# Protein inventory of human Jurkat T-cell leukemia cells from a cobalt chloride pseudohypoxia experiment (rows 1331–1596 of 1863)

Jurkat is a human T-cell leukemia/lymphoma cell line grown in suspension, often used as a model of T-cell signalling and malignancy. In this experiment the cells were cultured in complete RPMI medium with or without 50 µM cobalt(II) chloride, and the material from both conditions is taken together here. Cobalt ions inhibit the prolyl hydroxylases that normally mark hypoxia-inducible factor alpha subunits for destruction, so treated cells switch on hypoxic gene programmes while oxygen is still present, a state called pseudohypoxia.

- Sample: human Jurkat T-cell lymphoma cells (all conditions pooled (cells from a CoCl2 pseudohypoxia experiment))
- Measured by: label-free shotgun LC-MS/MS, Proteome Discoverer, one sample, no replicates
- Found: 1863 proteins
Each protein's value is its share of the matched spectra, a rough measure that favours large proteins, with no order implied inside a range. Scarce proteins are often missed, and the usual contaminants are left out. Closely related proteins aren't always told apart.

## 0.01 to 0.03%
id,protein
A0A140VJS0,Serine/threonine-protein phosphatase
A0A1U9X8E2,Proteasome subunit beta
A0A1U9XBB2,Mediator of DNA damage checkpoint protein 1
A8K4P8,cDNA FLJ75337
A8K6K2,"cDNA FLJ75877, highly similar to Homo sapiens 5'-nucleotidase, cytosolic II (NT5C2), mRNA"
A8K885,Sorting nexin
A8K940,"cDNA FLJ77630, highly similar to Homo sapiens BPY2 interacting protein 1, mRNA"
A8K9K8,rRNA adenine N(6)-methyltransferase
A8K9T8,"cDNA FLJ76106, highly similar to Homo sapiens neurolysin (metallopeptidase M3 family) (NLN), mRNA"
ABRACL,Costars family protein ABRACL
ACAP1,"Arf-GAP with coiled-coil, ANK repeat and PH domain-containing protein 1"
ACYP1,Acylphosphatase
ADI1,Acireductone dioxygenase
AFG2A,ATPase family gene 2 protein homolog A
AGL,"Amylo-alpha-1, 6-glucosidase, 4-alpha-glucanotransferaseprovided"
AK6,Adenylate kinase isoenzyme 6
AKR7A2,Aflatoxin B1 aldehyde reductase member 2
AP1B1,AP-1 complex subunit beta-1
AP1S1,AP complex subunit sigma
ARPC5,Actin-related protein 2/3 complex subunit 5
ASF1A,Histone chaperone ASF1A
ASF1B,"ASF1 anti-silencing function 1 homolog B (S. cerevisiae), isoform CRA_a"
ATG3,Ubiquitin-like-conjugating enzyme ATG3
ATP5F1E,"ATP synthase F(1) complex subunit epsilon, mitochondrial"
ATP6V1C1,V-type proton ATPase subunit C 1
ATP6V1E1,"ATPase, H+ transporting, lysosomal 31kDa, V1 subunit E isoform 1"
ATP6V1G1,V-type proton ATPase subunit G
B2R6A9,"cDNA, FLJ92868, highly similar to Homo sapiens HIRA interacting protein 3 (HIRIP3), mRNA"
B2R736,"cDNA, FLJ93263, highly similar to Homo sapiens intercellular adhesion molecule 3 (ICAM3), mRNA"
B2R7C2,"cDNA, FLJ93375, highly similar to Homo sapiens ZW10, kinetochore associated, homolog (Drosophila) (ZW10), mRNA"
B2R7E8,"cDNA, FLJ93412, highly similar to Homo sapiens replication protein A2, 32kDa (RPA2), mRNA"
B2R7R5,"cDNA, FLJ93570, highly similar to Homo sapiens phosphoribosyl pyrophosphate synthetase-associated protein 2 (PRPSAP2), mRNA"
B2R815,"cDNA, FLJ93695, highly similar to Homo sapiens serpin peptidase inhibitor, clade A (alpha-1 antiproteinase, antitrypsin), member 4 (SERPINA4), mRNA"
B2R841,Serine/threonine-protein kinase PLK
B2R888,Monocyte differentiation antigen CD14
B2RAM6,"cDNA, FLJ95005, highly similar to Homo sapiens kinesin family member 11 (KIF11), mRNA"
B2RBP7,"cDNA, FLJ95623, highly similar to Homo sapiens differentially expressed in FDCP 6 homolog (mouse) (DEF6), mRNA"
B2RC06,"cDNA, FLJ95791, highly similar to Homo sapiens aurora kinase B (AURKB), mRNA"
B2RD51,Proteasome assembly chaperone 1
B3KWQ9,"cDNA FLJ43613 fis, clone SPLEN2015679, highly similar to TRAF3-interacting JNK-activating modulator"
B4DT57,"cDNA FLJ61383, highly similar to Serine/threonine-protein kinase 24"
B4DWA5,"cDNA FLJ52464, highly similar to GTPase, IMAP family member 4"
B4E1J8,"cDNA FLJ56285, highly similar to ADP-ribosylation factor-like protein 8B"
B4E3I3,"cDNA FLJ59614, highly similar to Ubiquitin fusion degradation protein 1 homolog"
B7Z6M0,Peptidylprolyl isomerase
B7Z7F0,"cDNA FLJ56420, highly similar to Aspartyl aminopeptidase"
BCAT1,Branched-chain-amino-acid aminotransferase
BCCIP,BRCA2 and CDKN1A-interacting protein
BUD23,18S rRNA (guanine-N(7))-methyltransferase
C1QC,Complement C1q subcomponent subunit C
C1RL,Complement C1r subcomponent-like protein
C7orf24,Chromosome 7 open reading frame 24
CAPZA2,"Capping protein (Actin filament) muscle Z-line, alpha 2"
CD47,Leukocyte surface antigen CD47
CDC123,Translation initiation factor eIF2 assembly protein
CDK11B,Cyclin-dependent kinase 11B
CDKN2AIPNL,CDKN2AIP N-terminal-like protein
CFAP20,Cilia- and flagella-associated protein 20
CHD1,Chromodomain-helicase-DNA-binding protein 1
CHERP,Calcium homeostasis endoplasmic reticulum protein
CHLSN,Protein cholesin
CHMP4A,Charged multivesicular body protein 4a
CHMP4B,Charged multivesicular body protein 4b
CLASP2,CLIP-associating protein 2
CLTB,Clathrin light chain B
COPZ1,Coatomer subunit zeta-1
CRYZ,Quinone oxidoreductase
CSNK2B,Casein kinase II subunit beta
CUL3,Cullin-3
CUTA,Protein CutA
CWC15,Spliceosome-associated protein CWC15 homolog
CZIB,CXXC motif containing zinc binding protein
DAP3,Small ribosomal subunit protein mS29
DCAF7,DDB1- and CUL4-associated factor 7
DCTN3,Dynactin subunit 3
DDRGK1,DDRGK domain-containing protein 1
DDX20,DEAD (Asp-Glu-Ala-Asp) box polypeptide 20
DDX23,"DEAD (Asp-Glu-Ala-Asp) box polypeptide 23, isoform CRA_b"
DDX54,ATP-dependent RNA helicase DDX54
DGKA,Diacylglycerol kinase
DHFR,"Dihydrofolate reductase, isoform CRA_a"
DKFZp686C0249,Oxysterol-binding protein
DKFZp686E1893,Uncharacterized protein DKFZp686E1893
DPF2,Zinc finger protein ubi-d4
DPY30,Protein dpy-30 homolog
ECHDC1,Ethylmalonyl-CoA decarboxylase
EDC3,Enhancer of mRNA-decapping protein 3
EIF1,Eukaryotic translation initiation factor 1
EIF2B1,Translation initiation factor eIF2B subunit alpha
EMC3,ER membrane protein complex subunit 3
FABP5,Fatty acid-binding protein 5
FAU,40S ribosomal protein S30
FCN3,Ficolin-3
FECH,"Ferrochelatase, mitochondrial"
FERMT3,Fermitin family homolog 3
FIP1L1,Pre-mRNA 3'-end-processing factor FIP1
FIS1,Mitochondrial fission 1 protein
FSCN1,Fascin
GFUS,GDP-L-fucose synthase
GIGYF2,GRB10-interacting GYF protein 2
GINS1,DNA replication complex GINS protein PSF1
GINS3,GINS complex subunit 3 isoform 2
GNAI3,Guanine nucleotide-binding protein G(i) subunit alpha-3
GPLD1,Phosphatidylinositol-glycan-specific phospholipase D
GSK3B,Glycogen synthase kinase-3 beta
GTF2B,Transcription initiation factor IIB
GTF2E2,Transcription initiation factor IIE subunit beta
GTF3C3,General transcription factor 3C polypeptide 3
GTPBP1,GTP-binding protein 1
H1-0,Histone H1.0
H2BNB9,ETV6/INO80D fusion protein
hCG_1989366,"HCG1989366, isoform CRA_a"
hCG_2002731,Protein pelota homolog
hCG_31253,"HCG31253, isoform CRA_a"
HEL-S-303,Epididymis secretory protein Li 303
HEL164,Epididymis luminal protein 164
HIBADH,3-hydroxyisobutyrate dehydrogenase
HM13,Signal peptide peptidase
HNRNPUL2,Heterogeneous nuclear ribonucleoprotein U-like protein 2
HSBP1,Heat shock factor-binding protein 1
HSF1,Heat shock factor protein 1
HSPA14,Heat shock 70 kDa protein 14
IGF2BP3,Insulin-like growth factor 2 mRNA-binding protein 3
ILK,Integrin-linked protein kinase
ITPA,Nucleotide diphosphatase
JMJD6,Bifunctional arginine demethylase and lysyl-hydroxylase JMJD6
KAT7,Histone acetyltransferase KAT7
KCMF1,E3 ubiquitin-protein ligase KCMF1
KIF22,Kinesin-like protein KIF22
KIF23,Kinesin-like protein KIF23
KIF4A,Chromosome-associated kinesin KIF4A
LAMP2,Lysosome-associated membrane glycoprotein 2
LPXN,Leupaxin
LSM14B,Protein LSM14 homolog B
LSM3,U6 snRNA-associated Sm-like protein LSm3
LUC7L3,"Cisplatin resistance-associated overexpressed protein, isoform CRA_b"
M6PR,Cation-dependent mannose-6-phosphate receptor
MAGOH,Protein mago nashi homolog
MAP2K1,Dual specificity mitogen-activated protein kinase kinase 1
MBD3,Methyl-CpG-binding domain protein 3
MBNL1,Muscleblind-like protein 1
MED1,Mediator of RNA polymerase II transcription subunit 1
MGMT,"cDNA FLJ56323, highly similar to Methylated-DNA--protein-cysteinemethyltransferase"
MLEC,Malectin
MNAT1,CDK-activating kinase assembly factor MAT1
MRPS34,"28S ribosomal protein S34, mitochondrial"
MRPS35,Small ribosomal subunit protein mS35
MSI2,RNA-binding protein Musashi homolog 2
MTA1,Metastasis-associated protein MTA1
MTPN,Myotrophin
NBAS,NBAS subunit of NRZ tethering complex
NCAPD3,Condensin-2 complex subunit D3
NCLN,BOS complex subunit NCLN
NCOA5,Nuclear receptor coactivator 5
NDUFA5,"NADH dehydrogenase (Ubiquinone) 1 alpha subcomplex, 5, 13kDa, isoform CRA_b"
NDUFS8,"NADH dehydrogenase [ubiquinone] iron-sulfur protein 8, mitochondrial"
NELFA,Negative elongation factor A
NELFB,Negative elongation factor B
NRDC,Nardilysin
NUDT1,Oxidized purine nucleoside triphosphate hydrolase
NUP37,Nucleoporin Nup37
NXF1,Nuclear RNA export factor 1
OSGEP,tRNA N6-adenosine threonylcarbamoyltransferase
PC,"Pyruvate carboxylase, mitochondrial"
PCM1,"Pericentriolar material 1, isoform CRA_a"
PDAP1,28 kDa heat- and acid-stable phosphoprotein
PDCD6,Programmed cell death protein 6
PDCL3,Phosducin-like protein 3
PFDN1,Prefoldin subunit 1
PGAM5,"Serine/threonine-protein phosphatase PGAM5, mitochondrial"
PICALM,"Phosphatidylinositol binding clathrin assembly protein, isoform CRA_i"
PIN1,Peptidyl-prolyl cis-trans isomerase NIMA-interacting 1
PIN4,Peptidyl-prolyl cis-trans isomerase NIMA-interacting 4
PITPNA,PITPNA protein
PKN1,Serine/threonine-protein kinase N1
POLR1C,DNA-directed RNA polymerases I and III subunit RPAC1
PRDX4,Peroxiredoxin-4
PRKACA,"Protein kinase, cAMP-dependent, catalytic, alpha, isoform CRA_c"
PRKAG1,5'-AMP-activated protein kinase subunit gamma-1
PRKRA,Interferon-inducible double-stranded RNA-dependent protein kinase activator A
PSMD10,26S proteasome non-ATPase regulatory subunit 10
PSMG2,Proteasome assembly chaperone 2
PTCD3,Small ribosomal subunit protein mS39
PTPN1,Tyrosine-protein phosphatase non-receptor type
PYCR2,Pyrroline-5-carboxylate reductase
Q59ED7,NADPH--hemoprotein reductase
Q59EJ5,Glutathione S-transferase
Q59GM9,"Alpha-1,4 glucan phosphorylase"
Q7Z4X0,MO25-like protein
RAB18,Ras-related protein Rab-18
RAB2,"RAB2, member RAS oncogene family, isoform CRA_a"
RAB21,"RAB21, member RAS oncogene family, isoform CRA_a"
RACGAP1,RACGAP1
RALA,Ras-related protein Ral-A
RAVER1,Ribonucleoprotein PTB-binding 1
RBM15,RNA-binding protein 15
RBM19,"RNA binding motif protein 19, isoform CRA_a"
RBM3,"RNA binding motif (RNP1, RRM) protein 3, isoform CRA_c"
RNASEH2C,Ribonuclease H2 subunit C
RNF40,E3 ubiquitin protein ligase
RNPEP,Aminopeptidase B
RPAP1,RNA polymerase II-associated protein 1
RPL34,"Ribosomal protein L34, isoform CRA_a"
RPP30,Ribonuclease P protein subunit p30
RPS23,"Ribosomal protein S23, isoform CRA_a"
RPS25,Small ribosomal subunit protein eS25
RPS28,Small ribosomal subunit protein eS28
RRBP1,p180/ribosome receptor
RRP1,Ribosomal RNA processing protein 1 homolog A
RRP7A,Ribosomal RNA-processing protein 7 homolog A
RRP9,U3 small nucleolar RNA-interacting protein 2
RSRC2,Arginine/serine-rich coiled-coil protein 2
SART3,"Spliceosome associated factor 3, U4/U6 recycling protein"
SCPEP1,Retinoid-inducible serine carboxypeptidase
SEC16A,Protein transport protein Sec16A
SEC22B,Vesicle-trafficking protein SEC22b
SENP3,Sentrin-specific protease 3
SF3B6,Splicing factor 3B subunit 6
SGTA,Small glutamine-rich tetratricopeptide repeat-containing protein alpha
SLC12A7,Solute carrier family 12 member 7
SLC1A5,Neutral amino acid transporter B(0)
SLC25A4,ADP/ATP translocase 1
SLTM,"SAFB-like, transcription modulator, isoform CRA_b"
SMAP,Small acidic protein
SMARCB1,"SWI/SNF related, matrix associated, actin dependent regulator of chromatin, subfamily b, member 1, isoform CRA_c"
SMARCE1,SWI/SNF-related matrix-associated actin-dependent regulator of chromatin subfamily E member 1
SMC1A,Structural maintenance of chromosomes protein 1A
SMNDC1,Survival of motor neuron-related-splicing factor 30
SMPD4,Sphingomyelin phosphodiesterase 4
SMS,Spermine synthase
SNRPE,Small nuclear ribonucleoprotein E
SNX17,Sorting nexin-17
SPN,Leukosialin
SSR1,Translocon-associated protein subunit alpha
SUGP2,SURP and G-patch domain-containing protein 2
TAF15,TATA-binding protein-associated factor 2N
TFB2M,"Dimethyladenosine transferase 2, mitochondrial"
THOC5,THO complex subunit 5
TMEM126A,Transmembrane protein 126A
TMSB4X,TMSB4X protein
TOR1AIP1,Torsin-1A-interacting protein 1
TRIP12,E3 ubiquitin-protein ligase TRIP12
TSFM,"Elongation factor Ts, mitochondrial"
TUBGCP2,Gamma-tubulin complex component 2
U2AF1,U2 small nuclear RNA auxillary factor 1 isoform a
UBE2D3,Ubiquitin-conjugating enzyme E2 D3
UBE2O,(E3-independent) E2 ubiquitin-conjugating enzyme
UBR5,E3 ubiquitin-protein ligase UBR5
UBXN7,UBX domain-containing protein 7
UNC45A,Protein unc-45 homolog A
URB1,Nucleolar pre-ribosomal-associated protein 1
UTP14A,U3 small nucleolar RNA-associated protein 14 homolog A
UTP3,Something about silencing protein 10
VAPB,VAMP (Vesicle-associated membrane protein)-associated protein B and C
VIRMA,Protein virilizer homolog
VPS26A,Vacuolar protein sorting-associated protein 26A
VPS26B,Vacuolar protein sorting-associated protein 26B
VPS37B,Vacuolar protein sorting-associated protein 37B
VTA1,Vacuolar protein sorting-associated protein VTA1 homolog
WASF2,Actin-binding protein WASF2
WBP11,"WW domain binding protein 11, isoform CRA_a"
WDHD1,WD repeat and HMG-box DNA-binding protein 1
ZFR,Zinc finger RNA binding protein
ZMPSTE24,CAAX prenyl protease 1 homolog
ZNF512,Zinc finger protein 512
ZRANB2,Zinc finger Ran-binding domain-containing protein 2